# Largest size-exclusion subpopulation versus bulk small extracellular vesicles from human cardiac progenitor cells (rows 1–324 of 648)

Small extracellular vesicles were collected from the serum-free conditioned medium of cultured human cardiac progenitor cells. Part of each preparation was fractionated by size-exclusion chromatography. The largest-vesicle pool is compared here with the unfractionated bulk vesicles from the same preparations.

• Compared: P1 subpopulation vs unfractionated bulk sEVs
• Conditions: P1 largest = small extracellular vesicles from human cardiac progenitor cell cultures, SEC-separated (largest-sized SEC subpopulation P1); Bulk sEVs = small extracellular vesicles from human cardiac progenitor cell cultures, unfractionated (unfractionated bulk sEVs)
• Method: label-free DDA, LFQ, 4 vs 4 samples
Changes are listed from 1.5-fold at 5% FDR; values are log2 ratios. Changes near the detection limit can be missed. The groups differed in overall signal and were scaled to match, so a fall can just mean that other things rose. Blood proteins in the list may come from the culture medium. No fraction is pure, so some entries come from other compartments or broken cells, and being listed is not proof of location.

Of 976 proteins tested, 322 were higher and 326 lower in “P1 largest” than in “Bulk sEVs”.

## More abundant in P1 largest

| gene name | protein | log2 fold change | same direction in |
| --- | --- | --- | --- |
| JAK1 | Tyrosine-protein kinase JAK1 | +4.3 | 4/4 |
| FMNL1 | Formin-like protein 1 | +3.6 | 4/4 |
| PTPRJ | Receptor-type tyrosine-protein phosphatase eta | +3.5 | 4/4 |
| ITGA1 | Integrin alpha-1 | +3.3 | 4/4 |
| CCM2 | Cerebral cavernous malformations 2 protein | +3.1 | 4/4 |
| TAOK1 | Serine/threonine-protein kinase TAO1 | +3.1 | 4/4 |
| SRGAP2 | SLIT-ROBO Rho GTPase-activating protein 2 | +3.1 | 4/4 |
| DOCK10 | Dedicator of cytokinesis protein 10 | +3.0 | 4/4 |
| SH3BP4 | SH3 domain-binding protein 4 | +2.8 | 4/4 |
| SLC39A10 | Zinc transporter ZIP10 | +2.8 | 4/4 |
| PLXNA1 | Plexin-A1 | +2.8 | 4/4 |
| STX3 | Syntaxin-3 | +2.6 | 4/4 |
| MARCKS | Myristoylated alanine-rich C-kinase substrate | +2.6 | 4/4 |
| PLXND1 | Plexin-D1 | +2.6 | 4/4 |
| EFR3A | Protein EFR3 homolog A | +2.6 | 4/4 |
| DLG1 | Disks large homolog 1 | +2.5 | 4/4 |
| FARP1 | FERM, ARHGEF and pleckstrin domain-containing protein 1 | +2.5 | 4/4 |
| SLC7A5 | Large neutral amino acids transporter small subunit 1 | +2.5 | 4/4 |
| RDX | Radixin | +2.5 | 4/4 |
| ATP2B1 | Plasma membrane calcium-transporting ATPase 1 | +2.5 | 4/4 |
| EGFR | Epidermal growth factor receptor | +2.4 | 4/4 |
| TGFBR2 | TGF-beta receptor type-2 | +2.4 | 4/4 |
| ATP2B4 | Plasma membrane calcium-transporting ATPase 4 | +2.4 | 4/4 |
| FAM171A1 | Protein FAM171A1 | +2.3 | 4/4 |
| LYN | Tyrosine-protein kinase Lyn | +2.3 | 4/4 |
| PTPRA | Receptor-type tyrosine-protein phosphatase alpha | +2.3 | 4/4 |
| RECK | Reversion-inducing cysteine-rich protein with Kazal motifs | +2.3 | 4/4 |
| DSG2 | Desmoglein-2 | +2.3 | 4/4 |
| BTN2A1 | Butyrophilin subfamily 2 member A1 | +2.2 | 4/4 |
| EPB41L3 | Band 4.1-like protein 3 | +2.2 | 4/4 |
| PLXNA2 | Plexin-A2 | +2.2 | 4/4 |
| MPP1 | 55 kDa erythrocyte membrane protein | +2.2 | 4/4 |
| MYO1C | Unconventional myosin-Ic | +2.2 | 4/4 |
| EPB41L2 | Band 4.1-like protein 2 | +2.2 | 4/4 |
| CAB39 | Calcium-binding protein 39 | +2.1 | 4/4 |
| FRMD6 | FERM domain-containing protein 6 | +2.1 | 4/4 |
| SLC12A2 | Solute carrier family 12 member 2 | +2.1 | 4/4 |
| ITGA11 | Integrin alpha-11 | +2.0 | 4/4 |
| LIN7C | Protein lin-7 homolog C | +2.0 | 4/4 |
| UCHL1 | Ubiquitin carboxyl-terminal hydrolase isozyme L1 | +1.9 | 4/4 |
| RP2 | Protein XRP2 | +1.9 | 4/4 |
| MELTF | Melanotransferrin | +1.9 | 4/4 |
| GNAI1 | Guanine nucleotide-binding protein G(i) subunit alpha-1 | +1.9 | 4/4 |
| LLGL1 | Lethal(2) giant larvae protein homolog 1 | +1.9 | 4/4 |
| STX4 | Syntaxin-4 | +1.9 | 4/4 |
| CTNND1 | Catenin delta-1 | +1.9 | 4/4 |
| TNS1 | Tensin-1 | +1.9 | 4/4 |
| PTPRK | Receptor-type tyrosine-protein phosphatase kappa | +1.9 | 4/4 |
| CD151 | CD151 antigen | +1.9 | 4/4 |
| RAB8B | Ras-related protein Rab-8B | +1.8 | 4/4 |
| CASK | Peripheral plasma membrane protein CASK | +1.8 | 4/4 |
| CXADR | Coxsackievirus and adenovirus receptor | +1.8 | 4/4 |
| ACSL4 | Long-chain-fatty-acid--CoA ligase 4 | +1.8 | 4/4 |
| PTK7 | Inactive tyrosine-protein kinase 7 | +1.8 | 4/4 |
| CPNE1 | Copine-1 | +1.8 | 4/4 |
| SLC7A11 | Cystine/glutamate transporter | +1.7 | 4/4 |
| RAC2 | Ras-related C3 botulinum toxin substrate 2 | +1.7 | 4/4 |
| STXBP3 | Syntaxin-binding protein 3 | +1.7 | 4/4 |
| SLC44A2 | Choline transporter-like protein 2 | +1.7 | 4/4 |
| HAPLN3 | Hyaluronan and proteoglycan link protein 3 | +1.7 | 4/4 |
| AIDA | Axin interactor, dorsalization-associated protein | +1.7 | 4/4 |
| CNRIP1 | CB1 cannabinoid receptor-interacting protein 1 | +1.7 | 4/4 |
| SLC39A6 | Zinc transporter ZIP6 | +1.7 | 4/4 |
| CDCP1 | CUB domain-containing protein 1 | +1.7 | 4/4 |
| EPHB2 | Ephrin type-B receptor 2 | +1.7 | 4/4 |
| MYO1B | Unconventional myosin-Ib | +1.7 | 4/4 |
| SLC16A1 | Monocarboxylate transporter 1 | +1.7 | 4/4 |
| RAB23 | Ras-related protein Rab-23 | +1.7 | 4/4 |
| ANO6 | Anoctamin-6 | +1.7 | 4/4 |
| CD46 | Membrane cofactor protein | +1.6 | 4/4 |
| SLC1A5 | Neutral amino acid transporter B(0) | +1.6 | 4/4 |
| GJA1 | Gap junction alpha-1 protein | +1.6 | 4/4 |
| ADGRE5 | Adhesion G protein-coupled receptor E5 | +1.6 | 4/4 |
| TMSB10 | Thymosin beta-10 | +1.6 | 4/4 |
| GNAI3 | Guanine nucleotide-binding protein G(i) subunit alpha-3 | +1.6 | 4/4 |
| GNA11 | Guanine nucleotide-binding protein subunit alpha-11 | +1.6 | 4/4 |
| TMSB4X | Thymosin beta-4 | +1.6 | 4/4 |
| PLXNB2 | Plexin-B2 | +1.6 | 4/4 |
| ATP1A1 | Sodium/potassium-transporting ATPase subunit alpha-1 | +1.6 | 4/4 |
| NECTIN2 | Nectin-2 | +1.6 | 4/4 |
| ATP1B1 | Sodium/potassium-transporting ATPase subunit beta-1 | +1.6 | 4/4 |
| AKR1B1 | Aldo-keto reductase family 1 member B1 | +1.6 | 4/4 |
| GNAQ | Guanine nucleotide-binding protein G(q) subunit alpha | +1.6 | 4/4 |
| RFTN1 | Raftlin | +1.6 | 4/4 |
| PTX3 | Pentraxin-related protein PTX3 | +1.6 | 4/4 |
| MYOF | Myoferlin | +1.6 | 4/4 |
| GNAS | Guanine nucleotide-binding protein G(s) subunit alpha isoforms XLas | +1.5 | 4/4 |
| SLC7A2 | Cationic amino acid transporter 2 | +1.5 | 4/4 |
| SNAP23 | Synaptosomal-associated protein 23 | +1.5 | 4/4 |
| HSPH1 | Heat shock protein 105 kDa | +1.5 | 4/4 |
| RHOG | Rho-related GTP-binding protein RhoG | +1.5 | 4/4 |
| YES1 | Tyrosine-protein kinase Yes | +1.5 | 4/4 |
| GDI1 | Rab GDP dissociation inhibitor alpha | +1.5 | 4/4 |
| ZDHHC5 | Palmitoyltransferase ZDHHC5 | +1.5 | 4/4 |
| PVR | Poliovirus receptor | +1.5 | 4/4 |
| MDH1 | Malate dehydrogenase, cytoplasmic | +1.5 | 4/4 |
| GNA13 | Guanine nucleotide-binding protein subunit alpha-13 | +1.5 | 4/4 |
| BASP1 | Brain acid soluble protein 1 | +1.5 | 4/4 |
| FMNL2 | Formin-like protein 2 | +1.5 | 4/4 |
| PFN1 | Profilin-1 | +1.5 | 4/4 |
| PACSIN2 | Protein kinase C and casein kinase substrate in neurons protein 2 | +1.5 | 4/4 |
| MME | Neprilysin | +1.5 | 4/4 |
| STOM | Stomatin | +1.5 | 4/4 |
| ITGA2 | Integrin alpha-2 | +1.5 | 4/4 |
| HRAS | GTPase HRas | +1.5 | 4/4 |
| ANXA4 | Annexin A4 | +1.5 | 4/4 |
| TPT1 | Translationally-controlled tumor protein | +1.5 | 4/4 |
| ENG | Endoglin | +1.5 | 4/4 |
| CACNA2D1 | Voltage-dependent calcium channel subunit alpha-2/delta-1 | +1.5 | 4/4 |
| GNB2 | Guanine nucleotide-binding protein G(I)/G(S)/G(T) subunit beta-2 | +1.4 | 4/4 |
| RALA | Ras-related protein Ral-A | +1.4 | 4/4 |
| SLC2A1 | Solute carrier family 2, facilitated glucose transporter member 1 | +1.4 | 4/4 |
| DBI | Acyl-CoA-binding protein | +1.4 | 4/4 |
| NRAS | GTPase NRas | +1.4 | 4/4 |
| FKBP1A | Peptidyl-prolyl cis-trans isomerase FKBP1A | +1.4 | 4/4 |
| ANXA2/ANXA2P2 | Annexin A2 | +1.4 | 4/4 |
| ATP1B3 | Sodium/potassium-transporting ATPase subunit beta-3 | +1.4 | 4/4 |
| ITGA6 | Integrin alpha-6 | +1.4 | 4/4 |
| RHEB | GTP-binding protein Rheb | +1.4 | 4/4 |
| CNP | 2',3'-cyclic-nucleotide 3'-phosphodiesterase | +1.4 | 4/4 |
| DSTN | Destrin | +1.4 | 4/4 |
| ANPEP | Aminopeptidase N | +1.4 | 4/4 |
| ADD3 | Gamma-adducin | +1.4 | 4/4 |
| NAPA | Alpha-soluble NSF attachment protein | +1.4 | 4/4 |
| GLO1 | Lactoylglutathione lyase | +1.4 | 4/4 |
| PACSIN3 | Protein kinase C and casein kinase substrate in neurons protein 3 | +1.4 | 4/4 |
| GNAI2 | Guanine nucleotide-binding protein G(i) subunit alpha-2 | +1.4 | 4/4 |
| MPZL1 | Myelin protein zero-like protein 1 | +1.4 | 4/4 |
| RAB13 | Ras-related protein Rab-13 | +1.4 | 4/4 |
| EIF5A/EIF5AL1/EIF5A2 | Eukaryotic translation initiation factor 5A-1 | +1.4 | 4/4 |
| F11R | Junctional adhesion molecule A | +1.4 | 4/4 |
| MARCKSL1 | MARCKS-related protein | +1.4 | 4/4 |
| PDGFRB | Platelet-derived growth factor receptor beta | +1.4 | 4/4 |
| GNB4 | Guanine nucleotide-binding protein subunit beta-4 | +1.4 | 4/4 |
| GNG12 | Guanine nucleotide-binding protein G(I)/G(S)/G(O) subunit gamma-12 | +1.4 | 4/4 |
| SLC3A2 | Amino acid transporter heavy chain SLC3A2 | +1.4 | 4/4 |
| ITGB3 | Integrin beta-3 | +1.4 | 4/4 |
| ANXA1 | Annexin A1 | +1.4 | 4/4 |
| YWHAE | 14-3-3 protein epsilon | +1.4 | 4/4 |
| MT2A/MT1M/MT1X/… | Metallothionein-2 | +1.4 | 4/4 |
| RAB35 | Ras-related protein Rab-35 | +1.4 | 4/4 |
| CALM3/CALM2/CALM1 | Calmodulin-3 | +1.3 | 4/4 |
| GIPC1 | PDZ domain-containing protein GIPC1 | +1.3 | 4/4 |
| CFL1 | Cofilin-1 | +1.3 | 4/4 |
| CD55 | Complement decay-accelerating factor | +1.3 | 4/4 |
| MSN | Moesin | +1.3 | 4/4 |
| ANXA6 | Annexin A6 | +1.3 | 4/4 |
| PECAM1 | Platelet endothelial cell adhesion molecule | +1.3 | 4/4 |
| MCAM | Cell surface glycoprotein MUC18 | +1.3 | 4/4 |
| BSG | Basigin | +1.3 | 4/4 |

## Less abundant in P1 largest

| gene | protein name | log2 fold change | same direction in |
| --- | --- | --- | --- |
| LAMA5 | Laminin subunit alpha-5 | -7.3 | 4/4 |
| LAMA4 | Laminin subunit alpha-4 | -7.2 | 4/4 |
| SRGN | Serglycin | -6.9 | 4/4 |
| CSF1 | Macrophage colony-stimulating factor 1 | -6.3 | 3/3 |
| NID1 | Nidogen-1 | -6.3 | 4/4 |
| NID2 | Nidogen-2 | -6.2 | 4/4 |
| LAMB1 | Laminin subunit beta-1 | -6.1 | 4/4 |
| AGRN | Agrin | -6.1 | 4/4 |
| LAMC1 | Laminin subunit gamma-1 | -5.9 | 4/4 |
| COL5A1 | Collagen alpha-1(V) chain | -5.8 | 4/4 |
| APP | Amyloid-beta precursor protein | -5.7 | 4/4 |
| COL3A1 | Collagen alpha-1(III) chain | -5.6 | 4/4 |
| LAMB2 | Laminin subunit beta-2 | -5.6 | 3/3 |
| COL1A1 | Collagen alpha-1(I) chain | -5.3 | 4/4 |
| LGALS3BP | Galectin-3-binding protein | -5.0 | 4/4 |
| H2AC6/H2AC25/H2AC4 | Histone H2A type 1-C | -4.8 | 4/4 |
| H2BC14/H2BC15/H2BC9/… | Histone H2B type 1-M | -4.7 | 4/4 |
| COL1A2 | Collagen alpha-2(I) chain | -4.6 | 4/4 |
| COL5A2 | Collagen alpha-2(V) chain | -4.4 | 4/4 |
| HSPG2 | Basement membrane-specific heparan sulfate proteoglycan core protein | -4.1 | 4/4 |
| COL12A1 | Collagen alpha-1(XII) chain | -4.0 | 4/4 |
| MRC2 | C-type mannose receptor 2 | -3.9 | 3/3 |
| SDC4 | Syndecan-4 | -3.9 | 2/2 |
| H4C1 | Histone H4 | -3.8 | 4/4 |
| FN1 | Fibronectin | -3.7 | 4/4 |
| FBN2 | Fibrillin-2 | -3.6 | 3/3 |
| H3C15/H3-3A/H3C1/… | Histone H3.2 | -3.6 | 4/4 |
| SPTAN1 | Spectrin alpha chain, non-erythrocytic 1 | -3.3 | 4/4 |
| LOXL2 | Lysyl oxidase homolog 2 | -3.2 | 4/4 |
| ADAMTS12 | A disintegrin and metalloproteinase with thrombospondin motifs 12 | -3.0 | 4/4 |
| THBS1 | Thrombospondin-1 | -2.9 | 4/4 |
| VWA1 | von Willebrand factor A domain-containing protein 1 | -2.9 | 2/2 |
| PCOLCE | Procollagen C-endopeptidase enhancer 1 | -2.7 | 4/4 |
| FBN1 | Fibrillin-1 | -2.6 | 4/4 |
| AEBP1 | Adipocyte enhancer-binding protein 1 | -2.5 | 4/4 |
| GPC1 | Glypican-1 | -2.4 | 4/4 |
| BANF1 | Barrier-to-autointegration factor | -2.4 | 4/4 |
| THBS2 | Thrombospondin-2 | -2.3 | 4/4 |
| COL4A1 | Collagen alpha-1(IV) chain | -2.2 | 4/4 |
| LTBP3 | Latent-transforming growth factor beta-binding protein 3 | -2.2 | 3/3 |
| PLOD3 | Multifunctional procollagen lysine hydroxylase and glycosyltransferase LH3 | -2.2 | 4/4 |
| RPL36 | Large ribosomal subunit protein eL36 | -2.2 | 2/2 |
| TIMP2 | Metalloproteinase inhibitor 2 | -2.2 | 4/4 |
| LRRC17 | Leucine-rich repeat-containing protein 17 | -2.1 | 4/4 |
| CCDC80 | Coiled-coil domain-containing protein 80 | -2.1 | 4/4 |
| MAMDC2 | MAM domain-containing protein 2 | -2.1 | 2/2 |
| MVP | Major vault protein | -2.1 | 4/4 |
| LRP1 | Prolow-density lipoprotein receptor-related protein 1 | -2.0 | 4/4 |
| TNC | Tenascin | -2.0 | 4/4 |
| BMPER | BMP-binding endothelial regulator protein | -2.0 | 4/4 |
| SPTBN1 | Spectrin beta chain, non-erythrocytic 1 | -1.9 | 4/4 |
| DCN | Decorin | -1.9 | 4/4 |
| HSPA5 | Endoplasmic reticulum chaperone BiP | -1.9 | 4/4 |
| PLOD1 | Procollagen-lysine,2-oxoglutarate 5-dioxygenase 1 | -1.9 | 4/4 |
| EFEMP1 | EGF-containing fibulin-like extracellular matrix protein 1 | -1.9 | 4/4 |
| EFEMP2 | EGF-containing fibulin-like extracellular matrix protein 2 | -1.9 | 4/4 |
| RPL27 | Large ribosomal subunit protein eL27 | -1.9 | 2/2 |
| COL6A2 | Collagen alpha-2(VI) chain | -1.9 | 4/4 |
| PAM | Peptidyl-glycine alpha-amidating monooxygenase | -1.9 | 4/4 |
| PAPPA | Pappalysin-1 | -1.9 | 4/4 |
| PRSS23 | Serine protease 23 | -1.9 | 4/4 |
| EMILIN1 | EMILIN-1 | -1.9 | 4/4 |
| COL6A1 | Collagen alpha-1(VI) chain | -1.9 | 4/4 |
| CHST14 | Carbohydrate sulfotransferase 14 | -1.8 | 4/4 |
| COL4A2 | Collagen alpha-2(IV) chain | -1.8 | 4/4 |
| LTBP1 | Latent-transforming growth factor beta-binding protein 1 | -1.8 | 4/4 |
| PLOD2 | Procollagen-lysine,2-oxoglutarate 5-dioxygenase 2 | -1.7 | 4/4 |
| COL6A3 | Collagen alpha-3(VI) chain | -1.7 | 4/4 |
| BGN | Biglycan | -1.7 | 4/4 |
| LTBP2 | Latent-transforming growth factor beta-binding protein 2 | -1.7 | 4/4 |
| SRPX | Sushi repeat-containing protein SRPX | -1.7 | 4/4 |
| RPS8 | Small ribosomal subunit protein eS8 | -1.6 | 4/4 |
| RPL15 | Large ribosomal subunit protein eL15 | -1.6 | 4/4 |
| LIPG | Endothelial lipase | -1.6 | 4/4 |
| PXDN | Peroxidasin homolog | -1.6 | 4/4 |
| PLEC | Plectin | -1.6 | 4/4 |
| NPM1 | Nucleophosmin | -1.6 | 4/4 |
| PODN | Podocan | -1.6 | 4/4 |
| MAP1B | Microtubule-associated protein 1B | -1.6 | 4/4 |
| SRPX2 | Sushi repeat-containing protein SRPX2 | -1.6 | 4/4 |
| HYOU1 | Hypoxia up-regulated protein 1 | -1.6 | 4/4 |
| TGFB2 | Transforming growth factor beta-2 proprotein | -1.6 | 4/4 |
| SERPINH1 | Serpin H1 | -1.6 | 4/4 |
| C1R | Complement C1r subcomponent | -1.6 | 4/4 |
| XRCC5 | X-ray repair cross-complementing protein 5 | -1.6 | 2/2 |
| SERPINE1 | Plasminogen activator inhibitor 1 | -1.5 | 4/4 |
| XRCC6 | X-ray repair cross-complementing protein 6 | -1.5 | 4/4 |
| CXCL6 | C-X-C motif chemokine 6 | -1.5 | 4/4 |
| RPL32 | Large ribosomal subunit protein eL32 | -1.5 | 4/4 |
| MGAT5 | Alpha-1,6-mannosylglycoprotein 6-beta-N-acetylglucosaminyltransferase A | -1.5 | 4/4 |
| SSC5D | Soluble scavenger receptor cysteine-rich domain-containing protein SSC5D | -1.5 | 4/4 |
| HSPD1 | 60 kDa heat shock protein, mitochondrial | -1.5 | 4/4 |
| TGFBI | Transforming growth factor-beta-induced protein ig-h3 | -1.5 | 4/4 |
| RPL3 | Large ribosomal subunit protein uL3 | -1.5 | 4/4 |
| DNAJB11 | DnaJ homolog subfamily B member 11 | -1.5 | 3/3 |
| DDX39B | Spliceosome RNA helicase DDX39B | -1.5 | 4/4 |
| COL8A1 | Collagen alpha-1(VIII) chain | -1.5 | 3/3 |
| RPL7 | Large ribosomal subunit protein uL30 | -1.5 | 4/4 |
| HSP90B1 | Endoplasmin | -1.5 | 4/4 |
| HSPA9 | Stress-70 protein, mitochondrial | -1.5 | 3/3 |
| RPL6 | Large ribosomal subunit protein eL6 | -1.5 | 4/4 |
| LOXL1 | Lysyl oxidase homolog 1 | -1.5 | 2/2 |
| HTRA3 | Serine protease HTRA3 | -1.5 | 4/4 |
| RPL18A | Large ribosomal subunit protein eL20 | -1.5 | 4/4 |
| B4GALT1 | Beta-1,4-galactosyltransferase 1 | -1.5 | 4/4 |
| ATP6AP2 | Renin receptor | -1.5 | 4/4 |
| CFH | Complement factor H | -1.4 | 4/4 |
| SDF4 | 45 kDa calcium-binding protein | -1.4 | 4/4 |
| B4GALT5 | Beta-1,4-galactosyltransferase 5 | -1.4 | 4/4 |
| CTSD | Cathepsin D | -1.4 | 4/4 |
| FLNC | Filamin-C | -1.4 | 4/4 |
| SERPINF1 | Pigment epithelium-derived factor | -1.4 | 4/4 |
| RPL5 | Large ribosomal subunit protein uL18 | -1.4 | 4/4 |
| MGAT1 | Alpha-1,3-mannosyl-glycoprotein 2-beta-N-acetylglucosaminyltransferase | -1.4 | 4/4 |
| RPL10 | Large ribosomal subunit protein uL16 | -1.4 | 4/4 |
| TRIM28 | Transcription intermediary factor 1-beta | -1.4 | 2/2 |
| MYH9 | Myosin-9 | -1.4 | 4/4 |
| RPL4 | Large ribosomal subunit protein uL4 | -1.4 | 4/4 |
| POSTN | Periostin | -1.4 | 4/4 |
| MMP2 | 72 kDa type IV collagenase | -1.4 | 4/4 |
| CLTC | Clathrin heavy chain 1 | -1.4 | 4/4 |
| ILF3 | Interleukin enhancer-binding factor 3 | -1.4 | 3/3 |
| P4HB | Protein disulfide-isomerase | -1.4 | 4/4 |
| RPL18 | Large ribosomal subunit protein eL18 | -1.4 | 4/4 |
| RPL14 | Large ribosomal subunit protein eL14 | -1.4 | 4/4 |
| TPST1 | Protein-tyrosine sulfotransferase 1 | -1.4 | 4/4 |
| RPS9 | Small ribosomal subunit protein uS4 | -1.4 | 4/4 |
| PLTP | Phospholipid transfer protein | -1.4 | 4/4 |
| TGFB1 | Transforming growth factor beta-1 proprotein | -1.4 | 4/4 |
| RPS26/RPS26P11 | Small ribosomal subunit protein eS26 | -1.3 | 4/4 |
| PDIA6 | Protein disulfide-isomerase A6 | -1.3 | 3/3 |
| RPLP0/RPLP0P6 | Large ribosomal subunit protein uL10 | -1.3 | 4/4 |
| SCFD1 | Sec1 family domain-containing protein 1 | -1.3 | 4/4 |
| CLEC11A | C-type lectin domain family 11 member A | -1.3 | 4/4 |
| RPL7A | Large ribosomal subunit protein eL8 | -1.3 | 4/4 |
| RPS2 | Small ribosomal subunit protein uS5 | -1.3 | 4/4 |
| RPS24 | Small ribosomal subunit protein eS24 | -1.3 | 4/4 |
| QSOX1 | Sulfhydryl oxidase 1 | -1.3 | 4/4 |
| RPS23 | Small ribosomal subunit protein uS12 | -1.3 | 4/4 |
| RPL17 | Large ribosomal subunit protein uL22 | -1.3 | 4/4 |
| RPL24 | Large ribosomal subunit protein eL24 | -1.3 | 3/3 |
| COL16A1 | Collagen alpha-1(XVI) chain | -1.3 | 3/3 |
| GANAB | Neutral alpha-glucosidase AB | -1.3 | 4/4 |
| CTSB | Cathepsin B | -1.3 | 4/4 |
| GMPS | GMP synthase [glutamine-hydrolyzing] | -1.3 | 4/4 |
| MAN1A1 | Mannosyl-oligosaccharide 1,2-alpha-mannosidase IA | -1.3 | 3/3 |
| COPB1 | Coatomer subunit beta | -1.3 | 4/4 |
| LOX | Protein-lysine 6-oxidase | -1.3 | 2/2 |
| UXS1 | UDP-glucuronic acid decarboxylase 1 | -1.3 | 2/2 |

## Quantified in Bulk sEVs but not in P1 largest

| symbol | protein name | replicates detected |
| --- | --- | --- |
| SVEP1 | Sushi, von Willebrand factor type A, EGF and pentraxin domain-containing protein 1 | 4/4 |
| HGF | Hepatocyte growth factor | 4/4 |
| ADAMTS7 | A disintegrin and metalloproteinase with thrombospondin motifs 7 | 4/4 |
| EEA1 | Early endosome antigen 1 | 4/4 |
| H2BC21/H2BC3/H2BC17/… | Histone H2B type 2-E | 4/4 |
| LAMA1 | Laminin subunit alpha-1 | 4/4 |
| FRAS1 | Extracellular matrix organizing protein FRAS1 | 4/4 |
| RELN | Reelin | 4/4 |
| RPL35A | Large ribosomal subunit protein eL33 | 4/4 |
| THBS4 | Thrombospondin-4 | 4/4 |
| VWF | von Willebrand factor | 4/4 |
| GDF15 | Growth/differentiation factor 15 | 4/4 |
| CXCL12 | Stromal cell-derived factor 1 | 4/4 |
| ANGPT1 | Angiopoietin-1 | 4/4 |
| TSKU | Tsukushi | 4/4 |
| HNRNPD | Heterogeneous nuclear ribonucleoprotein D0 | 4/4 |
| PRPF19 | Pre-mRNA-processing factor 19 | 4/4 |
| CCN1 | CCN family member 1 | 4/4 |
| ADAMTS3 | A disintegrin and metalloproteinase with thrombospondin motifs 3 | 4/4 |
| ATP6V1B2 | V-type proton ATPase subunit B, brain isoform | 4/4 |
| ADAMTSL1 | ADAMTS-like protein 1 | 4/4 |
| AIMP2 | Aminoacyl tRNA synthase complex-interacting multifunctional protein 2 | 4/4 |
| GYG1 | Glycogenin-1 | 4/4 |
| PSMD12 | 26S proteasome non-ATPase regulatory subunit 12 | 4/4 |
| FUT8 | Alpha-(1,6)-fucosyltransferase | 4/4 |

Compared with bulk vesicles, the largest pool is richer in plasma-membrane signalling proteins. These include EGFR, TGFBR2, JAK1, LYN, integrins alpha-1 and alpha-4, and the receptor phosphatases PTPRJ and PTPRA. It is poorer in basement-membrane proteins, collagens and histones; because both sides come from one preparation, the differences show how proteins partition by particle size rather than a treatment effect.